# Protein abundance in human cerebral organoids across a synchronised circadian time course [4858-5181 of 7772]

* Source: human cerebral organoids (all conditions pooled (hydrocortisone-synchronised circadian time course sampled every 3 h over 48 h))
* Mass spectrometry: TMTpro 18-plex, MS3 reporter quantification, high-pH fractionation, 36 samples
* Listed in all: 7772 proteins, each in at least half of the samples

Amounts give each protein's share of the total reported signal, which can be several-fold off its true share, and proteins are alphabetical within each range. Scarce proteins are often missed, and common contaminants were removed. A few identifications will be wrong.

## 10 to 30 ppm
AATF (Protein AATF); ACADS (Short-chain specific acyl-CoA dehydrogenase, mitochondrial); ACTR5 (Actin-related protein 5); ADARB1 (Double-stranded RNA-specific editase 1); ADCK1 (AarF domain-containing protein kinase 1); AFG2B (ATPase family gene 2 protein homolog B); AFTPH (Aftiphilin); ANKRD46 (Ankyrin repeat domain-containing protein 46); APBA2 (Amyloid-beta A4 precursor protein-binding family A member 2); ARFGAP2 (ADP-ribosylation factor GTPase-activating protein 2); ARMH3 (Armadillo-like helical domain-containing protein 3); ATG101 (Autophagy-related protein 101); ATP5IF1 (ATPase inhibitor, mitochondrial); ATP8A2 (Phospholipid-transporting ATPase IB); BCL10 (B-cell lymphoma/leukemia 10); BDH1 (D-beta-hydroxybutyrate dehydrogenase, mitochondrial); BRF1 (Transcription factor IIIB 90 kDa subunit); CABIN1 (Calcineurin-binding protein cabin-1); CABLES2 (CDK5 and ABL1 enzyme substrate 2); CACNB3 (Voltage-dependent L-type calcium channel subunit beta-3); CASP7 (Caspase-7); CCDC71L (Coiled-coil domain-containing protein 71L); CCNY (Cyclin-Y).
CDC40 (Pre-mRNA-processing factor 17); CEP131 (Centrosomal protein of 131 kDa); CEP135 (Centrosomal protein of 135 kDa); CFAP418 (Cilia- and flagella-associated protein 418); CHD1L (Chromodomain-helicase-DNA-binding protein 1-like); CHKB (Choline/ethanolamine kinase); CHMP3 (Charged multivesicular body protein 3); CHUK (Inhibitor of nuclear factor kappa-B kinase subunit alpha); CLEC16A (Protein CLEC16A); CLN8 (Protein CLN8); CLVS1 (Clavesin-1); COQ6 (Ubiquinone biosynthesis monooxygenase COQ6, mitochondrial); COX15 (Heme A synthase COX15); COX18 (Cytochrome c oxidase assembly protein COX18, mitochondrial); CPT1A (Carnitine O-palmitoyltransferase 1, liver isoform); CTNNBIP1 (Beta-catenin-interacting protein 1); CTSH (Pro-cathepsin H); CYTH2 (Cytohesin-2); DAPK1 (Death-associated protein kinase 1); DCTD (Deoxycytidylate deaminase); DNAJB2 (DnaJ homolog subfamily B member 2); DNAJC16 (DnaJ homolog subfamily C member 16); DNTTIP1 (Deoxynucleotidyltransferase terminal-interacting protein 1).
DPM3 (Dolichol-phosphate mannosyltransferase subunit 3); ESS2 (Splicing factor ESS-2 homolog); FAM117B (Protein FAM117B); FDX2 (Ferredoxin-2, mitochondrial); FER (Tyrosine-protein kinase Fer); FNTB (Protein farnesyltransferase subunit beta); FRMD4A (FERM domain-containing protein 4A); FRRS1L (DOMON domain-containing protein FRRS1L); GALNT12 (Polypeptide N-acetylgalactosaminyltransferase 12); GGCX (Vitamin K-dependent gamma-carboxylase); GLCE (D-glucuronyl C5-epimerase); GOLGA1 (Golgin subfamily A member 1); GPCPD1 (Glycerophosphocholine phosphodiesterase GPCPD1); GPN2 (GPN-loop GTPase 2); GPSM2 (G-protein-signaling modulator 2); GRM2 (Metabotropic glutamate receptor 2); GRN (Progranulin); GSE1 (Genetic suppressor element 1); GSTZ1 (Maleylacetoacetate isomerase); GTF2A2 (Transcription initiation factor IIA subunit 2); HDAC5 (Histone deacetylase 5); HEMK2 (Methyltransferase HEMK2); HIF1AN (Hypoxia-inducible factor 1-alpha inhibitor).
HLCS (Biotin--protein ligase); HOOK2 (Protein Hook homolog 2); HYCC1 (Hyccin); INPP5A (Inositol polyphosphate-5-phosphatase A); INPP5K (Inositol polyphosphate 5-phosphatase K); INTS11 (Integrator complex subunit 11); ITGB5 (Integrin beta-5); KANK1 (KN motif and ankyrin repeat domain-containing protein 1); KDSR (3-ketodihydrosphingosine reductase); KIAA1549 (UPF0606 protein KIAA1549); LDAH (Lipid droplet-associated hydrolase); LIMD1 (LIM domain-containing protein 1); LPCAT4 (Lysophospholipid acyltransferase LPCAT4); LRRFIP2 (Leucine-rich repeat flightless-interacting protein 2); LYRM7 (Complex III assembly factor LYRM7); LYRM9 (LYR motif-containing protein 9); MAN2A2 (Alpha-mannosidase 2x); MARCHF5 (E3 ubiquitin-protein ligase MARCHF5); MASP1 (Mannan-binding lectin serine protease 1); MCM3AP (Germinal-center associated nuclear protein); MEAF6 (Chromatin modification-related protein MEAF6); MED14 (Mediator of RNA polymerase II transcription subunit 14); MGAT1 (Alpha-1,3-mannosyl-glycoprotein 2-beta-N-acetylglucosaminyltransferase).
MLLT1 (Protein ENL); MON1B (Vacuolar fusion protein MON1 homolog B); MPC2 (Mitochondrial pyruvate carrier 2); MPDU1 (Mannose-P-dolichol utilization defect 1 protein); MRPL21 (Large ribosomal subunit protein bL21m); MRPL37 (Large ribosomal subunit protein mL37); MRPS28 (Small ribosomal subunit protein bS1m); MRPS6 (Small ribosomal subunit protein bS6m); NARF (Nuclear prelamin A recognition factor); NME4 (Nucleoside diphosphate kinase, mitochondrial); NOL4L (Nucleolar protein 4-like); NOTCH3 (Neurogenic locus notch homolog protein 3); NR2C2AP (Nuclear receptor 2C2-associated protein); NRM (Nurim); NRXN3 (Neurexin-3); NSG2 (Neuronal vesicle trafficking-associated protein 2); NT5C3B (7-methylguanosine phosphate-specific 5'-nucleotidase); NT5DC3 (5'-nucleotidase domain-containing protein 3); OLFML3 (Olfactomedin-like protein 3); ORMDL3 (ORM1-like protein 3); OSBPL11 (Oxysterol-binding protein-related protein 11); OSBPL6 (Oxysterol-binding protein-related protein 6); PALMD (Palmdelphin).
PARG (Poly(ADP-ribose) glycohydrolase); PHC2 (Polyhomeotic-like protein 2); PHF24 (PHD finger protein 24); PIAS2 (E3 SUMO-protein ligase PIAS2); PIGU (GPI-anchor transamidase component PIGU); PIH1D1 (PIH1 domain-containing protein 1); PLEKHM2 (Pleckstrin homology domain-containing family M member 2); PNMA2 (Paraneoplastic antigen Ma2); PNPO (Pyridoxine-5'-phosphate oxidase); POLR1A (DNA-directed RNA polymerase I subunit RPA1); POP1 (Ribonucleases P/MRP protein subunit POP1); PRC1 (Protein regulator of cytokinesis 1); PRPF18 (Pre-mRNA-splicing factor 18); RAF1 (RAF proto-oncogene serine/threonine-protein kinase); RALBP1 (RalA-binding protein 1); RETSAT (All-trans-retinol 13,14-reductase); RNF170 (E3 ubiquitin-protein ligase RNF170); RNF220 (E3 ubiquitin-protein ligase RNF220); RPP30 (Ribonuclease P protein subunit p30); RRP8 (Ribosomal RNA-processing protein 8); RSPRY1 (RING finger and SPRY domain-containing protein 1); RTKN (Rhotekin); SARAF (Store-operated calcium entry-associated regulatory factor).
SCD (Stearoyl-CoA desaturase); SCN2A (Sodium channel protein type 2 subunit alpha); SCRN2 (Secernin-2); SEMA4C (Semaphorin-4C); SFXN5 (Sideroflexin-5); SHOC2 (Leucine-rich repeat protein SHOC-2); SIRT6 (NAD-dependent protein deacylase sirtuin-6); SLC1A3 (Excitatory amino acid transporter 1); SLC33A1 (Acetyl-coenzyme A transporter 1); SLC37A4 (Glucose-6-phosphate exchanger SLC37A4); SLC41A3/SLC41A1/SLC41A2 (Solute carrier family 41 member 3); SNRK (SNF-related serine/threonine-protein kinase); SNRPG/SNRPGP15 (Small nuclear ribonucleoprotein G); SNX17 (Sorting nexin-17); SORL1 (Sortilin-related receptor); SPOCK2 (Testican-2); SPR (Sepiapterin reductase); SRCAP (Helicase SRCAP); SSNA1 (Microtubule nucleation factor SSNA1); STX2 (Syntaxin-2); SYNM (Synemin); SYT7 (Synaptotagmin-7); TAF12 (Transcription initiation factor TFIID subunit 12).
TBC1D22B (TBC1 domain family member 22B); TBC1D7 (TBC1 domain family member 7); TECPR1 (Tectonin beta-propeller repeat-containing protein 1); TGM2 (Protein-glutamine gamma-glutamyltransferase 2); THOC7 (THO complex subunit 7); TIMM10B (Mitochondrial import inner membrane translocase subunit Tim10 B); TIMM22 (Mitochondrial import inner membrane translocase subunit Tim22); TM7SF3 (Transmembrane 7 superfamily member 3); TMED5 (Transmembrane emp24 domain-containing protein 5); TMEM181 (Transmembrane protein 181); TMEM94 (Transmembrane protein 94); TOMM40L (Mitochondrial import receptor subunit TOM40B); TRMT5 (tRNA (guanine(37)-N(1))-methyltransferase); TRMT6 (tRNA (adenine(58)-N(1))-methyltransferase non-catalytic subunit TRM6); TSPAN6 (Tetraspanin-6); TTC7B (Tetratricopeptide repeat protein 7B); UCK2 (Uridine-cytidine kinase 2); UGGT2 (UDP-glucose:glycoprotein glucosyltransferase 2); USP13 (Ubiquitin carboxyl-terminal hydrolase 13); UTP3 (Something about silencing protein 10); UXS1 (UDP-glucuronic acid decarboxylase 1); VEZT (Vezatin); VRK3 (Serine/threonine-protein kinase VRK3).
WDR20 (WD repeat-containing protein 20); WNT9A (Protein Wnt-9a); YIPF6 (Protein YIPF6); ZCCHC8 (Zinc finger CCHC domain-containing protein 8); ZIC2 (Zinc finger protein ZIC 2); ZNF428 (Zinc finger protein 428); ZNF629 (Zinc finger protein 629).

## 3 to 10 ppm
ACVR2A (Activin receptor type-2A); ACYP2 (Acylphosphatase-2); ADCY6 (Adenylate cyclase type 6); AKAP7 (A-kinase anchor protein 7 isoforms alpha and beta); APOD (Apolipoprotein D); ARHGAP39 (Rho GTPase-activating protein 39); ASCC2 (Activating signal cointegrator 1 complex subunit 2); ATP7A (Copper-transporting ATPase 1); BAK1 (Bcl-2 homologous antagonist/killer); BBS4 (BBSome complex member BBS4); BCAR1 (Breast cancer anti-estrogen resistance protein 1); BTN3A3/BTN3A2 (Butyrophilin subfamily 3 member A3); C19orf12 (Protein C19orf12); C1D (Nuclear nucleic acid-binding protein C1D); CA12 (Carbonic anhydrase 12); CBFB (Core-binding factor subunit beta); CCNK (Cyclin-K); CEMIP2 (Cell surface hyaluronidase CEMIP2); CEP170B (Centrosomal protein of 170 kDa protein B); CHCHD1 (Small ribosomal subunit protein mS37); CHST11 (Carbohydrate sulfotransferase 11); CHST14 (Carbohydrate sulfotransferase 14); CLASRP (CLK4-associating serine/arginine rich protein); CNTNAP1 (Contactin-associated protein 1); COX19 (Cytochrome c oxidase assembly protein COX19); CWC22 (Pre-mRNA-splicing factor CWC22 homolog); DARS2 (Aspartate--tRNA ligase, mitochondrial); DAXX (Death domain-associated protein 6); DDRGK1 (DDRGK domain-containing protein 1); DHFR (Dihydrofolate reductase).
DIP2A (Disco-interacting protein 2 homolog A); DLG4 (Disks large homolog 4); DPH2 (2-(3-amino-3-carboxypropyl)histidine synthase subunit 2); ECSIT (Evolutionarily conserved signaling intermediate in Toll pathway, mitochondrial); EFS (Embryonal Fyn-associated substrate); FBXO7 (F-box only protein 7); FCHO2 (F-BAR domain only protein 2); FMN2 (Formin-2); GABBR1 (Gamma-aminobutyric acid type B receptor subunit 1); GID8 (Glucose-induced degradation protein 8 homolog); GLT8D1 (Glycosyltransferase 8 domain-containing protein 1); GPATCH8 (G patch domain-containing protein 8); HAUS5 (HAUS augmin-like complex subunit 5); HS6ST2 (Heparan-sulfate 6-O-sulfotransferase 2); HSF1 (Heat shock factor protein 1); HYI (Putative hydroxypyruvate isomerase); IFT20 (Intraflagellar transport protein 20 homolog); IFT52 (Intraflagellar transport protein 52 homolog); KCNA6 (Potassium voltage-gated channel subfamily A member 6); KLHL26 (Kelch-like protein 26); LIN28A (Protein lin-28 homolog A); LMO3/LMO1 (LIM domain only protein 3); LONP2 (Lon protease homolog 2, peroxisomal); LOXL2 (Lysyl oxidase homolog 2); LTN1 (E3 ubiquitin-protein ligase listerin); MAGI3 (Membrane-associated guanylate kinase, WW and PDZ domain-containing protein 3); MARK2 (Serine/threonine-protein kinase MARK2); MEX3D (RNA-binding protein MEX3D); MMAA (Methylmalonic aciduria type A protein, mitochondrial); MRI1 (Methylthioribose-1-phosphate isomerase).
MROH1 (Maestro heat-like repeat-containing protein family member 1); MRPL49 (Large ribosomal subunit protein mL49); MRPL53 (Large ribosomal subunit protein mL53); NAA25 (N-alpha-acetyltransferase 25, NatB auxiliary subunit); NDUFAF7 (Protein arginine methyltransferase NDUFAF7, mitochondrial); NDUFB8 (NADH dehydrogenase [ubiquinone] 1 beta subcomplex subunit 8, mitochondrial); NEBL (Nebulette); NEDD1 (Protein NEDD1); NHEJ1 (Non-homologous end-joining factor 1); NHSL1 (NHS-like protein 1); NOL7 (U3 small nucleolar RNA-associated protein NOL7); NRF1 (Nuclear respiratory factor 1); P2RX4 (P2X purinoceptor 4); PAN2 (PAN2-PAN3 deadenylation complex catalytic subunit PAN2); PANX1 (Pannexin-1); PCDH7 (Protocadherin-7); PDE2A (cGMP-dependent 3',5'-cyclic phosphodiesterase); PDK2 ([Pyruvate dehydrogenase (acetyl-transferring)] kinase isozyme 2, mitochondrial); PNMA8A (Paraneoplastic antigen-like protein 8A); PROS1 (Vitamin K-dependent protein S); PRPF40B (Pre-mRNA-processing factor 40 homolog B); PSMG2 (Proteasome assembly chaperone 2); PTDSS2 (Phosphatidylserine synthase 2); PTPN5 (Tyrosine-protein phosphatase non-receptor type 5); PVR (Poliovirus receptor); RAB11FIP1 (Rab11 family-interacting protein 1); RAB3D (Ras-related protein Rab-3D); RANGRF (Ran guanine nucleotide release factor); RBCK1 (RanBP-type and C3HC4-type zinc finger-containing protein 1); RBM19 (Probable RNA-binding protein 19).
RBM42 (RNA-binding protein 42); RCN3 (Reticulocalbin-3); RFX5 (DNA-binding protein RFX5); RILPL1 (RILP-like protein 1); RMC1 (Regulator of MON1-CCZ1 complex); RPP40 (Ribonuclease P protein subunit p40); RRP7A (Ribosomal RNA-processing protein 7 homolog A); SAMD1 (Sterile alpha motif domain-containing protein 1); SH3RF1 (E3 ubiquitin-protein ligase SH3RF1); SHARPIN (Sharpin); SHC1 (SHC-transforming protein 1); SIPA1L3 (Signal-induced proliferation-associated 1-like protein 3); SLC25A17 (Peroxisomal membrane protein PMP34); SLC4A4 (Electrogenic sodium bicarbonate cotransporter 1); SLC8A1 (Sodium/calcium exchanger 1); SLFN5 (Schlafen family member 5); SPATS2 (Spermatogenesis-associated serine-rich protein 2); SRF (Serum response factor); SS18 (Protein SSXT); SST (Somatostatin); STARD3NL (STARD3 N-terminal-like protein); STC2 (Stanniocalcin-2); STK11IP (Serine/threonine-protein kinase 11-interacting protein); SUGP1 (SURP and G-patch domain-containing protein 1); TAP1 (Antigen peptide transporter 1); TDP1 (Tyrosyl-DNA phosphodiesterase 1); TOMM6 (Mitochondrial import receptor subunit TOM6 homolog); TOR1B (Torsin-1B); TRIM5 (Tripartite motif-containing protein 5); TRIP4 (Activating signal cointegrator 1).
TSPAN31 (Tetraspanin-31); TUT4 (Terminal uridylyltransferase 4); UQCC2 (Ubiquinol-cytochrome c reductase complex assembly factor 2); URI1 (Unconventional prefoldin RPB5 interactor 1); UTP15 (U3 small nucleolar RNA-associated protein 15 homolog); WDR41 (WD repeat-containing protein 41); WDR73 (Integrator complex assembly factor WDR73); WNT11 (Protein Wnt-11); YBX3 (Y-box-binding protein 3); YEATS2 (YEATS domain-containing protein 2); ZNF148 (Zinc finger protein 148); ZNF22 (Zinc finger protein 22); ZNF574 (Zinc finger protein 574).